# Felis catus Mitochondrial import inner membrane translocase subunit (TIMM10)

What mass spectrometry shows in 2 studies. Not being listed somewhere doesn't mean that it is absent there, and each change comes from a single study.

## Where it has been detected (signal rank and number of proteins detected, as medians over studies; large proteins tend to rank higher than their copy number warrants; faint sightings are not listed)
brain | rank 560 of 1300 (1 study)
renal medulla | rank 1400 of 2400 (1 study)
renal cortex | rank 1600 of 2600 (1 study)